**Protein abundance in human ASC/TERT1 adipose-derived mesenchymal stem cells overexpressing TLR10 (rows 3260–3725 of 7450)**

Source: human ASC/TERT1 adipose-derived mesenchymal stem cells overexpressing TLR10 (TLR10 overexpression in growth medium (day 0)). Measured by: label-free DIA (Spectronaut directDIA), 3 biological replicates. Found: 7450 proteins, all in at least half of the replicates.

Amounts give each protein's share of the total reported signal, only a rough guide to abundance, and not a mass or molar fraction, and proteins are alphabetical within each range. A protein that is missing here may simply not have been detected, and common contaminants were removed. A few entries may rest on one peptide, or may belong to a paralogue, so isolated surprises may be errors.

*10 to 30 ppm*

• AAAS
• AAMP
• AASDHPPT
• AASS
• ABCA13
• ABCC1
• ABT1
• ACADS
• ADA
• ADAM17
• ADISSP
• ADPRS
• AGAP3
• AGPAT4
• AGTRAP
• AK6
• AKAP17A
• AKAP8
• AKAP8L
• AKR1C3
• ALG1
• AMDHD2
• ANAPC7
• AP3M1
• APEX2
• APOBEC3F
• APP
• ARHGAP12
• ARHGAP5
• ARHGEF10
• ARID1B
• ARL6IP1
• ARMCX1
• ARMCX3
• ARMT1
• ARRB1
• ARSB
• ATE1
• ATG5
• ATP5PF
• ATP6AP1
• ATP6V1D
• ATRAID
• ATXN2
• BCAS2
• BCCIP
• BCL2L1
• BCL2L13
• BET1L
• BFSP2
• BLOC1S3
• BLOC1S5
• BORCS7
• BUD31
• C19orf25
• C1GALT1
• C8orf82
• CARD16
• CARNMT1
• CAV2
• CCN1
• CCN2
• CD109
• CDC23
• CELF1
• CEP57
• CERCAM
• CHMP1B
• CISD1
• CLDN11
• CLPB
• CLTCL1
• CNPY4
• COG1
• COG4
• COG5
• COL4A2
• COMMD10
• COMMD3
• COPS7B
• CPSF2
• CRBN
• CTBP2
• CTTNBP2NL
• CUL9
• CUTA
• CYP20A1
• DAZ2/DAZ4/DAZL/…
• DCAF16
• DCAF8
• DCUN1D1
• DDA1
• DDAH2
• DDI2
• DDX20
• DDX41
• DDX54
• DDX56
• DENND10
• DES
• DHX30
• DHX33
• DHX36
• DIABLO
• DIMT1
• DNAAF10
• DNAH8
• DNAJA3
• DNAJB2
• DNM1
• DOK1
• DPF2
• DRAP1
• DSTYK
• DUSP23
• EFL1
• EFR3A
• EGLN1
• EHHADH
• EIF1AD
• EIF2AK4
• EIPR1
• ELOVL1
• EMC7
• EMG1
• ENSA
• EP300
• EPS8L2
• EXOSC10
• EXOSC4
• FAR1
• FBLIM1
• FBXO24
• FBXO4
• FNBP1L
• FNTB
• FUT11
• GAK
• GALC
• GALNT5
• GAMT
• GATAD2B
• GCC2
• GEMIN5
• GGACT
• GGCX
• GGPS1
• GOLIM4
• GOLT1B
• GOSR1
• GPALPP1
• GPKOW
• GPM6B
• GPR89A/GPR89B
• GRN
• GSK3A
• GSPT2
• GSTZ1
• GTF2B
• GTF3C5
• GUSB
• HABP4
• HDAC6
• HDDC2
• HECTD3
• HIKESHI
• HMOX2
• HOMER3
• HPS6
• HSD17B8
• HSP90AB4P
• IFT56
• INO80B
• INTS4
• IRS1
• ISOC2
• ITGA4
• ITGB3
• ITPRID2
• IVD
• JPT1
• KIAA1549L
• KIF13B
• KIF1B
• KLHDC4
• KNTC1
• KPNA1
• KRT18
• KTI12
• LAMTOR4
• LANCL2
• LARP4B
• LARS2
• LCMT1
• LEMD3
• LIG3
• LIN7A
• LMAN2L
• LPIN1
• LPIN3
• LRCH3
• LRRC8A
• LRSAM1
• MACROH2A2
• MAD2L1
• MADD
• MAIP1
• MAN1A1
• MAN2B1
• MAP2K3
• MAP2K4
• MAPK9
• MBTPS2
• MECR
• MED20
• MGST2
• MINDY3
• MINK1
• MOSPD2
• MPV17
• MRPL20
• MRPL21
• MRPL28
• MRPL33
• MRPL34
• MRPL48
• MRPS16
• MRPS2
• MRPS31
• MTA1
• MTCH1
• MTFR1L
• MTHFD2
• MTOR
• MTR
• MYCBP2
• MYEF2
• NAGS
• NAT1
• NCBP1
• NCBP3
• NCK1
• NCOR2
• NDUFA9
• NDUFAF3
• NDUFB2
• NDUFB8
• NDUFV3
• NECTIN3
• NELFB
• NGLY1
• NIPSNAP1
• NLE1
• NMD3
• NME2P1
• NOC2L
• NOSIP
• NR2C2AP
• NRBP2
• NUDT14
• NUDT4B/NUDT4
• NUP50
• OGFR
• OGT
• OSTM1
• OTUD6B
• OVCA2
• OXR1
• P2RX4
• P2RY2
• PAK4
• PARN
• PARP10
• PATL1
• PBDC1
• PBK
• PCID2
• PDCL
• PDGFRA
• PDS5B
• PEG10
• PEX14
• PGGT1B
• PHKG2
• PIGS
• PLAT
• PLEKHA2
• PLEKHA5
• PMF1
• POLB
• POLR2G
• POLR2J/POLR2J2/POLR2J3
• PON2
• POP4
• POR
• POTEF
• PPFIA1
• PPP1R11
• PPP3CC
• PRKAB1
• PSMB5
• PSMG2
• PTCD3
• PTER
• PTPN14
• PTPN9
• PUM1
• PUM3
• PUS7
• PXK
• RAB12
• RAB3B
• RABEP1
• RBBP5
• RBCK1
• RBM15
• RCL1
• RELB
• RFC5
• RIOK3
• RIOX1
• RIPOR1
• RNF14
• RNF214
• RPS6KB1
• RPTOR
• RSRC2
• RTN1
• RUFY3
• RUSF1
• SACS
• SAR1B
• SARS2
• SART1
• SCAF4
• SCAMP1
• SCO2
• SCYL2
• SDC4
• SEL1L
• SENP3
• SERPINF1
• SETD3
• SFT2D2
• SFT2D3
• SGPL1
• SH3D19
• SHPK
• SHROOM2
• SIN3A
• SIPA1L1
• SLAIN2
• SLC16A2
• SLC20A2
• SLC25A10
• SLC2A1
• SLC2A3
• SLFN14
• SMAD2
• SMAD5
• SMARCA2
• SMARCE1
• SMC2
• SMG8
• SMNDC1
• SNF8
• SNX29
• SNX7
• SORT1
• SPAG7
• SQLE
• SRGAP1
• SRR
• SSH3
• STAM
• STAMBP
• STAT5B
• STRN
• STRN4
• STUB1
• STX10
• STX8
• SUGP2
• SUPT5H
• SURF6
• SVIL
• SYNJ2
• SYNJ2BP
• SYS1
• TACO1
• TBC1D17
• TBC1D23
• TBC1D8B
• TBCE
• TCAF2
• TCEA2
• TCEAL3
• TCEAL4
• TCF12
• TCF25
• TFB1M
• TFG
• TFIP11
• THOC6
• TIA1
• TK1
• TLE3
• TLR9
• TM9SF2
• TMCO1
• TMEM179B
• TMEM181
• TMEM184C
• TMEM30A
• TMEM50A
• TMLHE
• TMX2
• TMX4
• TNPO3
• TOMM20
• TOMM34
• TPRG1L
• TRA2A
• TRAM1
• TRAPPC9
• TRIM2
• TRIM4
• TRIM65
• TRIP13
• TSC22D1
• TSPAN9
• TTC39C
• TUBGCP3
• UBAC1
• UBE2V2
• UFSP2
• UNC119B
• UQCC1
• UQCRQ
• URM1
• USH2A
• USP47
• UTP18
• UTP20
• VCAN
• VIPAS39
• VPS33B
• VRK1
• WDR43
• WDR45B
• WRN
• XIAP
• XPO4
• XRCC4
• YIPF3
• ZBTB8OS
• ZC3H18
• ZC3H4
• ZC3H7A
• ZC3HAV1L
• ZFAND1
• ZFAND6
• ZFYVE16
• ZNF428
• ZNF598
• ZW10